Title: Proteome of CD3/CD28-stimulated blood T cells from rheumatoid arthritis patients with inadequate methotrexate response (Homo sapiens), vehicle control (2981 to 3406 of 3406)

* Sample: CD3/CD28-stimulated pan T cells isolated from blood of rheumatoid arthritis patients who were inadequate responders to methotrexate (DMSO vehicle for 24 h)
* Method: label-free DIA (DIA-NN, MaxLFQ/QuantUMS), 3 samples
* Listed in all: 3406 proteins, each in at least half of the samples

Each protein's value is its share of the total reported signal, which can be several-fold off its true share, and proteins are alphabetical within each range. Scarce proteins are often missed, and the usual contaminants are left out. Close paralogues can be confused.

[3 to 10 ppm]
* Aladin (AAAS)
* Alanine--tRNA ligase, mitochondrial (AARS2)
* 4-aminobutyrate aminotransferase, mitochondrial (ABAT)
* Iron-sulfur clusters transporter ABCB7, mitochondrial (ABCB7)
* Active breakpoint cluster region-related protein (ABR)
* Acetyl-CoA carboxylase 1 (ACACA)
* Short/branched chain specific acyl-CoA dehydrogenase, mitochondrial (ACADSB)
* Peroxisomal acyl-coenzyme A oxidase 3 (ACOX3)
* Actin-related protein 8 (ACTR8)
* ATPase family gene 2 protein homolog A (AFG2A)
* Aryl hydrocarbon receptor (AHR)
* Axin interactor, dorsalization-associated protein (AIDA)
* GTP:AMP phosphotransferase AK3, mitochondrial (AK3)
* A-kinase anchor protein 17A (AKAP17A)
* RAC-beta serine/threonine-protein kinase (AKT2)
* Succinate-semialdehyde dehydrogenase, mitochondrial (ALDH5A1)
* Rabankyrin-5 (ANKFY1)
* Ankyrin repeat domain-containing protein 17 (ANKRD17)
* tRNA endonuclease ANKZF1 (ANKZF1)
* Armadillo repeat-containing protein 8 (ARMC8)
* Arf-GAP with SH3 domain, ANK repeat and PH domain-containing protein 2 (ASAP2)
* V-type proton ATPase 116 kDa subunit a 2 (ATP6V0A2)
* Transcriptional regulator ATRX (ATRX)
* Ataxin-2 (ATXN2)
* Barrier-to-autointegration factor (BANF1)
* Breakpoint cluster region protein (BCR)
* Mitochondrial chaperone BCS1 (BCS1L)
* Bromodomain-containing protein 3 (BRD3)
* Breast cancer metastasis-suppressor 1 (BRMS1)
* TATA-binding protein-associated factor 172 (BTAF1)
* Ashwin (C2orf49)
* Coiled-coil and C2 domain-containing protein 1A (CC2D1A)
* Coiled-coil domain-containing protein 134 (CCDC134)
* Coiled-coil domain-containing protein 22 (CCDC22)
* Coiled-coil domain-containing protein 9 (CCDC9)
* Coiled-coil domain-containing protein 93 (CCDC93)
* Cyclin-H (CCNH)
* Vacuolar fusion protein CCZ1 homolog B (CCZ1B/CCZ1)
* CD180 antigen (CD180)
* B-cell receptor CD22 (CD22)
* T-cell surface glycoprotein CD3 zeta chain (CD247)
* Translation initiation factor eIF2 assembly protein (CDC123)
* Cyclin-dependent kinase 4 (CDK4)
* Major centromere autoantigen B (CENPB)
* Ceramide transfer protein (CERT1)
* Small ribosomal subunit protein mS37 (CHCHD1)
* Chromodomain-helicase-DNA-binding protein 8 (CHD8)
* Chitotriosidase-1 (CHIT1)
* Cip1-interacting zinc finger protein (CIZ1)
* CLIP-associating protein 2 (CLASP2)
* Lipid scramblase CLPTM1L (CLPTM1L)
* CNK3/IPCEF1 fusion protein (CNK3/IPCEF1/IPCEF1)
* CCR4-NOT transcription complex subunit 10 (CNOT10)
* Conserved oligomeric Golgi complex subunit 1 (COG1)
* Collagen alpha-2(VI) chain (COL6A2)
* COP9 signalosome complex subunit 7a (COPS7A)
* Atypical kinase COQ8A, mitochondrial (COQ8A)
* Complement receptor type 1 (CR1)
* Protein cereblon (CRBN)
* Catenin alpha-1 (CTNNA1)
* Protein CUSTOS (CUSTOS)
* Pre-mRNA-splicing factor CWC25 homolog (CWC25)
* CXXC-type zinc finger protein 1 (CXXC1)
* Lariat debranching enzyme (DBR1)
* DDB1- and CUL4-associated factor 8 (DCAF8)
* m7GpppX diphosphatase (DCPS)
* DCN1-like protein 1 (DCUN1D1)
* C-myc promoter-binding protein (DENND4A)
* Disks large-associated protein 4 (DLGAP4)
* DnaJ homolog subfamily A member 4 (DNAJA4)
* DnaJ homolog subfamily C member 17 (DNAJC17)
* Deoxynucleotidyltransferase terminal-interacting protein 1 (DNTTIP1)
* 2-(3-amino-3-carboxypropyl)histidine synthase subunit 1 (DPH1)
* Dihydropyrimidine dehydrogenase [NADP(+)] (DPYD)
* RNA/RNP complex-1-interacting phosphatase (DUSP11)
* Extracellular matrix protein 1 (ECM1)
* Early endosome antigen 1 (EEA1)
* Eukaryotic translation initiation factor 2D (EIF2D)
* Eukaryotic translation initiation factor 4E type 2 (EIF4E2)
* Eukaryotic translation initiation factor 4E transporter (EIF4ENIF1)
* ER membrane protein complex subunit 4 (EMC4)
* Epithelial membrane protein 3 (EMP3)
* Cytosolic endo-beta-N-acetylglucosaminidase (ENGASE)
* Enolase-phosphatase E1 (ENOPH1)
* Alpha-endosulfine (ENSA)
* Band 4.1-like protein 2 (EPB41L2)
* General transcription and DNA repair factor IIH helicase subunit XPD (ERCC2)
* DNA excision repair protein ERCC-5 (ERCC5)
* Endoplasmic reticulum metallopeptidase 1 (ERMP1)
* Exocyst complex component 7 (EXOC7)
* Exocyst complex component 8 (EXOC8)
* Protein FAM114A2 (FAM114A2)
* Protein FAM91A1 (FAM91A1)
* F-box/WD repeat-containing protein 11 (FBXW11)
* FYVE, RhoGEF and PH domain-containing protein 3 (FGD3)
* Mitochondrial fission 1 protein (FIS1)
* Formin-binding protein 4 (FNBP4)
* Forkhead box protein O1 (FOXO1)
* Golgin subfamily A member 2 (GOLGA2)
* Golgi-associated PDZ and coiled-coil motif-containing protein (GOPC)
* G-patch domain and KOW motifs-containing protein (GPKOW)
* General transcription factor 3C polypeptide 4 (GTF3C4)
* Protein deacetylase HDAC6 (HDAC6)
* HEAT repeat-containing protein 5B (HEATR5B)
* HIRA-interacting protein 3 (HIRIP3)
* HLA class II histocompatibility antigen, DR alpha chain (HLA-DRA)
* Abasic site processing protein HMCES (HMCES)
* Putative heat shock protein HSP 90-alpha A4 (HSP90AA4P)
* Huntingtin (HTT)
* Voltage-gated hydrogen channel 1 (HVCN1)
* Insulin-like growth factor-binding protein 2 (IGFBP2)
* Cytokine receptor common subunit gamma (IL2RG)
* INO80 complex subunit B (INO80B)
* Inositol polyphosphate-4-phosphatase type I A (INPP4A)
* Inositol polyphosphate 5-phosphatase K (INPP5K)
* Integrator complex subunit 13 (INTS13)
* Integrator complex subunit 9 (INTS9)
* Interleukin-1 receptor-associated kinase 4 (IRAK4)
* Interferon regulatory factor 8 (IRF8)
* Interferon regulatory factor 9 (IRF9)
* Inositol-trisphosphate 3-kinase B (ITPKB)
* Inositol 1,4,5-trisphosphate-gated calcium channel ITPR2 (ITPR2)
* Tyrosine-protein kinase JAK1 (JAK1)
* Histone acetyltransferase KAT8 (KAT8)
* Lysine-specific demethylase 2A (KDM2A)
* Kinesin-like protein KIF3B (KIF3B)
* Endoribonuclease LACTB2 (LACTB2)
* Galectin-9 (LGALS9)
* VIP36-like protein (LMAN2L)
* Lanosterol synthase (LSS)
* E3 ubiquitin-protein ligase listerin (LTN1)
* Leucine zipper protein 1 (LUZP1)
* Lysophospholipase-like protein 1 (LYPLAL1)
* ADP-ribose glycohydrolase MACROD1 (MACROD1)
* Mucosa-associated lymphoid tissue lymphoma translocation protein 1 (MALT1)
* Alpha-mannosidase 2 (MAN2A1)
* Lysosomal alpha-mannosidase (MAN2B1)
* Alpha-mannosidase 2C1 (MAN2C1)
* Mitogen-activated protein kinase kinase kinase 2 (MAP3K2)
* Mitogen-activated protein kinase kinase kinase kinase 5 (MAP4K5)
* Methyl-CpG-binding domain protein 3 (MBD3)
* Acyl-coenzyme A thioesterase MBLAC2 (MBLAC2)
* Mediator of DNA damage checkpoint protein 1 (MDC1)
* Mediator of RNA polymerase II transcription subunit 23 (MED23)
* rRNA N(6)-adenosine-methyltransferase METTL5 (METTL5)
* Lysosomal dipeptide transporter MFSD1 (MFSD1)
* Melanoma inhibitory activity protein 2 (MIA2)
* [F-actin]-monooxygenase MICAL1 (MICAL1)
* GATOR2 complex protein MIOS (MIOS)
* MIT domain-containing protein 1 (MITD1)
* Malonyl-CoA decarboxylase, mitochondrial (MLYCD)
* Methylmalonic aciduria type A protein, mitochondrial (MMAA)
* M-phase phosphoprotein 8 (MPHOSPH8)
* Mannose-6-phosphate isomerase (MPI)
* rRNA methyltransferase 3, mitochondrial (MRM3)
* Large ribosomal subunit protein uL13m (MRPL13)
* Large ribosomal subunit protein uL16m (MRPL16)
* Large ribosomal subunit protein uL18m (MRPL18)
* Large ribosomal subunit protein uL30m (MRPL30)
* Large ribosomal subunit protein bL32m (MRPL32)
* Large ribosomal subunit protein mL65 (MRPS30)
* Mitochondrial carrier homolog 1 (MTCH1)
* Mitochondrial transcription rescue factor 1 (MTRES1)
* Myeloid differentiation primary response protein MyD88 (MYD88)
* Unconventional myosin-Va (MYO5A)
* Unconventional myosin-IXb (MYO9B)
* NAD kinase 2, mitochondrial (NADK2)
* Cytoplasmic protein NCK2 (NCK2)
* Nuclear receptor corepressor 1 (NCOR1)
* NADH dehydrogenase [ubiquinone] 1 beta subcomplex subunit 4 (NDUFB4)
* Protein Niban 2 (NIBAN2)
* Nidogen-1 (NID1)
* Notchless protein homolog 1 (NLE1)
* Nitric oxide-associated protein 1 (NOA1)
* Nucleolar protein 8 (NOL8)
* Nucleolar MIF4G domain-containing protein 1 (NOM1)
* BOS complex subunit NOMO2 (NOMO2/NOMO3)
* Nuclear receptor subfamily 4 group A member 3 (NR4A3)
* Histone-lysine N-methyltransferase NSD3 (NSD3)
* Non-structural maintenance of chromosomes element 3 homolog (NSMCE3)
* Protein numb homolog (NUMB)
* 2'-5'-oligoadenylate synthase-like protein (OASL)
* Protein odr-4 homolog (ODR4)
* Origin recognition complex subunit 3 (ORC3)
* Inactive ubiquitin thioesterase OTULINL (OTULINL)
* Esterase OVCA2 (OVCA2)
* 3-oxoacyl-[acyl-carrier-protein] synthase, mitochondrial (OXSM)
* Prolyl 4-hydroxylase subunit alpha-1 (P4HA1)
* Protein PALS2 (PALS2)
* Protein mono-ADP-ribosyltransferase PARP10 (PARP10)
* Probable proline--tRNA ligase, mitochondrial (PARS2)
* Protein PAT1 homolog 1 (PATL1)
* PAX3- and PAX7-binding protein 1 (PAXBP1)
* Propionyl-CoA carboxylase beta chain, mitochondrial (PCCB)
* Ethanolamine-phosphate cytidylyltransferase (PCYT2)
* PDZ and LIM domain protein 7 (PDLIM7)
* Peroxisomal membrane protein PEX16 (PEX16)
* PHD finger protein 14 (PHF14)
* Lysine-specific demethylase PHF2 (PHF2)
* D-3-phosphoglycerate dehydrogenase (PHGDH)
* PH-interacting protein (PHIP)
* Phosphatidylinositol 4,5-bisphosphate 3-kinase catalytic subunit beta isoform (PIK3CB)
* Phosphatidylinositol 4,5-bisphosphate 3-kinase catalytic subunit gamma isoform (PIK3CG)
* Phosphatidylinositol 5-phosphate 4-kinase type-2 beta (PIP4K2B)
* Pleckstrin homology domain-containing family A member 1 (PLEKHA1)
* Pleckstrin homology domain-containing family F member 2 (PLEKHF2)
* Myelin proteolipid protein (PLP1)
* Phosphomevalonate kinase (PMVK)
* Probable thioesterase PNKD (PNKD)
* Bifunctional polynucleotide phosphatase/kinase (PNKP)
* Patatin-like phospholipase domain-containing protein 6 (PNPLA6)
* Protein O-glucosyltransferase 3 (POGLUT3)
* DNA polymerase alpha catalytic subunit (POLA1)
* DNA-directed RNA polymerase II subunit RPB3 (POLR2C)
* DNA-directed RNA polymerases I, II, and III subunit RPABC1 (POLR2E)
* DNA-directed RNA polymerase III subunit RPC3 (POLR3C)
* DNA-directed RNA polymerase III subunit RPC6 (POLR3F)
* Nuclear envelope pore membrane protein POM 121C (POM121C)
* Protoporphyrinogen oxidase (PPOX)
* Phosphatidylinositol 3,4,5-trisphosphate-dependent Rac exchanger 1 protein (PREX1)
* DNA primase large subunit (PRIM2)
* Protein PRRC2A (PRRC2A)
* Peroxiredoxin-like 2A (PRXL2A)
* Proteasome activator complex subunit 4 (PSME4)
* Prostaglandin E synthase 2 (PTGES2)
* Tyrosine-protein phosphatase non-receptor type 12 (PTPN12)
* Receptor-type tyrosine-protein phosphatase alpha (PTPRA)
* Pyrin and HIN domain-containing protein 1 (PYHIN1)
* Pyridine nucleotide-disulfide oxidoreductase domain-containing protein 1 (PYROXD1)
* Transcriptional regulator QRICH1 (QRICH1)
* Sulfhydryl oxidase 2 (QSOX2)
* Ras-related protein Rab-9A (RAB9A)
* Rab GTPase-activating protein 1 (RABGAP1)
* Rab GTPase-activating protein 1-like (RABGAP1L)
* Rab-like protein 2A (RABL2A/RABL2B)
* Ral GTPase-activating protein subunit beta (RALGAPB)
* Transcription factor RelB (RELB)
* N-acylglucosamine 2-epimerase (RENBP)
* Reticulophagy regulator 3 (RETREG3)
* Oligoribonuclease, mitochondrial (REXO2)
* Ras and Rab interactor 3 (RIN3)
* Ribosomal oxygenase 1 (RIOX1)
* Rho family-interacting cell polarization regulator 2 (RIPOR2)
* Regulator of microtubule dynamics protein 3 (RMDN3)
* E3 ubiquitin-protein ligase RNF113A (RNF113A)
* Regulatory-associated protein of mTOR (RPTOR)
* Sterile alpha motif domain-containing protein 9 (SAMD9)
* Histone deacetylase complex subunit SAP130 (SAP130)
* Lysosome membrane protein 2 (SCARB2)
* Selenocysteine lyase (SCLY)
* Syntenin-1 (SDCBP)
* Selenide, water dikinase 1 (SEPHS1)
* Serine incorporator 1 (SERINC1)
* Serpin H1 (SERPINH1)
* Histone-lysine N-methyltransferase SETD1A (SETD1A)
* Probable helicase senataxin (SETX)
* Sideroflexin-2 (SFXN2)
* Endophilin-B2 (SH3GLB2)
* SHC-transforming protein 1 (SHC1)
* SH3KBP1-binding protein 1 (SHKBP1)
* Leucine-rich repeat protein SHOC-2 (SHOC2)
* SIN3-HDAC complex-associated factor (SINHCAF)
* Superkiller complex protein 2 (SKIC2)
* Long-chain fatty acid transport protein 4 (SLC27A4)
* Sodium bicarbonate cotransporter 3 (SLC4A7)
* High affinity cationic amino acid transporter 1 (SLC7A1)
* Antileukoproteinase (SLPI)
* Stromal membrane-associated protein 1 (SMAP1)
* Structural maintenance of chromosomes protein 5 (SMC5)
* Vacuolar-sorting protein SNF8 (SNF8)
* Smad nuclear-interacting protein 1 (SNIP1)
* Sorting nexin-27 (SNX27)
* Nuclear body protein SP140 (SP140)
* C-Jun-amino-terminal kinase-interacting protein 4 (SPAG9)
* Msx2-interacting protein (SPEN)
* Protein SPT2 homolog (SPTY2D1)
* Serum response factor-binding protein 1 (SRFBP1)
* SRSF protein kinase 2 (SRPK2)
* Stomatin-like protein 2, mitochondrial (STOML2)
* Striatin-interacting protein 1 (STRIP1)
* Syntaxin-7 (STX7)
* Sin3 histone deacetylase corepressor complex component SDS3 (SUDS3)
* Inactive C-alpha-formylglycine-generating enzyme 2 (SUMF2)
* Nesprin-1 (SYNE1)
* Nesprin-3 (SYNE3)
* Transcription initiation factor TFIID subunit 4 (TAF4)
* Transcription initiation factor TFIID subunit 5 (TAF5)
* Threonine--tRNA ligase, mitochondrial (TARS2)
* TBC1 domain family member 10B (TBC1D10B)
* TBC1 domain family member 22A (TBC1D22A)
* TBC1 domain family member 5 (TBC1D5)
* TBC1 domain family member 9B (TBC1D9B)
* Transducin beta-like protein 2 (TBL2)
* TATA box-binding protein-like 1 (TBPL1)
* Dimethyladenosine transferase 2, mitochondrial (TFB2M)
* Thyroglobulin (TG)
* Trans-Golgi network integral membrane protein 2 (TGOLN2)
* Protein THEMIS (THEMIS)
* Probable tRNA(His) guanylyltransferase (THG1L)
* Mitochondrial import inner membrane translocase subunit Tim17-B (TIMM17B)
* Complex I assembly factor TIMMDC1, mitochondrial (TIMMDC1)
* Metalloproteinase inhibitor 1 (TIMP1)
* Transmembrane protein 128 (TMEM128)
* Transmembrane protein 160 (TMEM160)
* Transmembrane protein 214 (TMEM214)
* Transmembrane protein 87A (TMEM87A)
* Target of EGR1 protein 1 (TOE1)
* TraB domain-containing protein (TRABD)
* TRAF-type zinc finger domain-containing protein 1 (TRAFD1)
* Trafficking protein particle complex subunit 11 (TRAPPC11)
* Zinc finger protein RFP (TRIM27)
* E3 ubiquitin-protein ligase TRIM4 (TRIM4)
* Activating signal cointegrator 1 (TRIP4)
* tRNA (uracil-5-)-methyltransferase homolog A (TRMT2A)
* Tetratricopeptide repeat protein 39C (TTC39C)
* Transcription termination factor 2 (TTF2)
* Gamma-tubulin complex component 2 (TUBGCP2)
* Gamma-tubulin complex component 3 (TUBGCP3)
* Ubiquitin-conjugating enzyme E2 K (UBE2K)
* Ubiquitin-conjugating enzyme E2 Q1 (UBE2Q1)
* Ubiquitin conjugation factor E4 A (UBE4A)
* E3 ubiquitin-protein ligase UBR1 (UBR1)
* Ubiquitin carboxyl-terminal hydrolase isozyme L5 (UCHL5)
* Ubiquitin carboxyl-terminal hydrolase 36 (USP36)
* rRNA-processing protein UTP23 homolog (UTP23)
* Vesicle-associated membrane protein 2 (VAMP2)
* Intermembrane lipid transfer protein VPS13A (VPS13A)
* VPS35 endosomal protein-sorting factor-like (VPS35L)
* von Willebrand factor A domain-containing protein 5A (VWA5A)
* von Willebrand factor A domain-containing protein 8 (VWA8)
* Wings apart-like protein homolog (WAPL)
* Tryptophan--tRNA ligase, mitochondrial (WARS2)
* WASH complex subunit 5 (WASHC5)
* WD repeat-containing protein 48 (WDR48)
* WD repeat-containing protein 91 (WDR91)
* Exportin-4 (XPO4)
* Exportin-6 (XPO6)
* Protein YIF1A (YIF1A)
* Protein YIF1B (YIF1B)
* Splicing factor YJU2 (YJU2)
* AN1-type zinc finger protein 1 (ZFAND1)
* Zinc finger protein 428 (ZNF428)
* NFX1-type zinc finger-containing protein 1 (ZNFX1)

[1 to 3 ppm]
* A-kinase anchor protein 1, mitochondrial (AKAP1)
* Alpha-1,2-mannosyltransferase ALG9 (ALG9)
* Anaphase-promoting complex subunit 1 (ANAPC1)
* Amyloid-beta precursor protein (APP)
* AT-rich interactive domain-containing protein 1B (ARID1B)
* Tether containing UBX domain for GLUT4 (ASPSCR1)
* C2 domain-containing protein 5 (C2CD5)
* Splicing factor Cactin (CACTIN)
* Collagen alpha-1(IV) chain (COL4A1/COL4A5)
* Cathepsin L2 (CTSV)
* ATP-dependent RNA helicase DHX33 (DHX33)
* 2-(3-amino-3-carboxypropyl)histidine synthase subunit 2 (DPH2)
* Protein 4.2 (EPB42)
* Glutamate-rich protein 1 (ERICH1)
* Nuclease EXOG, mitochondrial (EXOG)
* F-box only protein 28 (FBXO28)
* F-BAR domain only protein 1 (FCHO1)
* N-acetylgalactosamine kinase (GALK2)
* Gigaxonin (GAN)
* Intron Large complex component GCFC2 (GCFC2)
* ADP-ribosylation factor-binding protein GGA1 (GGA1)
* Heparan sulfate 2-O-sulfotransferase 1 (HS2ST1)
* Type II inositol 1,4,5-trisphosphate 5-phosphatase (INPP5B)
* Integrator complex subunit 2 (INTS2)
* Pre-mRNA-splicing factor ISY1 homolog (ISY1)
* Tyrosine-protein kinase ITK/TSK (ITK)
* Katanin p60 ATPase-containing subunit A1 (KATNA1)
* Uncharacterized protein KIAA2013 (KIAA2013)
* Leucine carboxyl methyltransferase 1 (LCMT1)
* Endoplasmic reticulum junction formation protein lunapark (LNPK)
* Leucine-rich repeat-containing protein 41 (LRRC41)
* MAP kinase-activated protein kinase 2 (MAPKAPK2)
* Germinal-center associated nuclear protein (MCM3AP)
* ATPase MORC2 (MORC2)
* Helicase MOV-10 (MOV10)
* Mitochondrial fission process protein 1 (MTFP1)
* Condensin-2 complex subunit D3 (NCAPD3)
* Non-structural maintenance of chromosomes element 4 homolog A (NSMCE4A)
* OTU domain-containing protein 7B (OTUD7B)
* 3-phosphoinositide-dependent protein kinase 1 (PDPK1)
* Phosphatase and actin regulator 2 (PHACTR2)
* PHD finger protein 1 (PHF1)
* PHD finger protein 11 (PHF11)
* PHD and RING finger domain-containing protein 1 (PHRF1)
* Ribonuclease P protein subunit p29 (POP4)
* POU domain, class 2, transcription factor 2 (POU2F2)
* RING-type E3 ubiquitin-protein ligase PPIL2 (PPIL2)
* Protein phosphatase methylesterase 1 (PPME1)
* Palmitoyl-protein thioesterase 1 (PPT1)
* Pre-mRNA-processing factor 39 (PRPF39)
* Tyrosine-protein phosphatase non-receptor type 9 (PTPN9)
* RNA-binding motif protein, X-linked 2 (RBMX2)
* RCC1-like G exchanging factor-like protein (RCC1L)
* RalBP1-associated Eps domain-containing protein 1 (REPS1)
* Regulator of G-protein signaling 3 (RGS3)
* Putative RNA polymerase II subunit B1 CTD phosphatase RPAP2 (RPAP2)
* Remodeling and spacing factor 1 (RSF1)
* Stearoyl-CoA desaturase (SCD)
* Sortilin-related receptor (SORL1)
* E3 ubiquitin-protein ligase CHIP (STUB1)
* Transforming acidic coiled-coil-containing protein 1 (TACC1)
* Threonine--tRNA ligase 2, cytoplasmic (TARS3)
* TBC1 domain family member 10A (TBC1D10A)
* TBC1 domain family member 2B (TBC1D2B)
* Tudor domain-containing protein 3 (TDRD3)
* Dimethyladenosine transferase 1, mitochondrial (TFB1M)
* Transmembrane emp24 domain-containing protein 4 (TMED4)
* E3 ubiquitin-protein ligase TRIM56 (TRIM56)
* tRNA (guanine(10)-N(2))-methyltransferase TRMT11 (TRMT11)
* E3 ubiquitin-protein ligase UBR2 (UBR2)
* Unconventional prefoldin RPB5 interactor 1 (URI1)
* UDP-glucuronic acid decarboxylase 1 (UXS1)
* Vam6/Vps39-like protein (VPS39)
* Syndetin (VPS50)
* Vacuolar protein sorting-associated protein 53 homolog (VPS53)
* Vesicle transport through interaction with t-SNAREs homolog 1A (VTI1A)
* Putative WAS protein family homolog 3 (WASH3P/WASH2P)
* Zinc finger and BTB domain-containing protein 21 (ZBTB21)
* Zinc finger protein 512B (ZNF512B)

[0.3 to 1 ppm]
* Cyclin-Y (CCNY)
* Chromatin assembly factor 1 subunit B (CHAF1B)
* Retinitis pigmentosa 9 protein (RP9)
* Transforming acidic coiled-coil-containing protein 3 (TACC3)